**Pseudomonas aeruginosa rplJ, Large ribosomal subunit protein uL10**

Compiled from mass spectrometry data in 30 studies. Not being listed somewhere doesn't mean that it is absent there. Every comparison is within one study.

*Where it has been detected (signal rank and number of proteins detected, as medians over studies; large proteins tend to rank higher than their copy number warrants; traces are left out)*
* cultured cells (Pseudomonas aeruginosa with Pseudomonas phage WCHPA-P1): no. 15 of 3400 (1 study)
* intracellular in epithelial cells (Pseudomonas aeruginosa with Homo sapiens): no. 33 of 4200 (1 study)
* cultured cells (Pseudomonas aeruginosa with Pseudomonas phage phiKZ): no. 29 of 3000 (2 studies, 27 to 31)
* cultured cells: no. 80 of 2400 (21 studies, middle half 52 to 140)

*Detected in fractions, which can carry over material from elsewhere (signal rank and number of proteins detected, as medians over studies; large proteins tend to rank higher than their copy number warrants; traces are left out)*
* cultured cells, soluble fraction: no. 13 of 2200 (1 study)
* cultured cells, membranes: no. 48 of 2000 (2 studies, 8 to 88)
* cultured cells, extracellular vesicles: no. 130 of 1500 (2 studies, 56 to 200)
* cultured cells, culture medium: no. 100 of 440 (1 study)
* cultured cells, polyphosphate granule-enriched pellet: no. 160 of 720 (1 study)

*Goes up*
* nutrient-replete growth vs 48 h nitrogen starvation [Pseudomonas aeruginosa UCBPP-PA14 cells in MOPS minimal medium]: 3.9x (n=4)

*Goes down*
* 6 h vs 1 h of growth [Pseudomonas aeruginosa PA14 liquid cultures]: 2.1x (n=4)
* 10 h vs 1 h of growth [Pseudomonas aeruginosa PA14 liquid cultures]: 2.2x (n=4)

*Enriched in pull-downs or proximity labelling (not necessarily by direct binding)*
* heme probe IW02 vs DMSO [probe-labelled, biotin-enriched proteins from Pseudomonas aeruginosa PAO1 cells]: 2.6x (n=4)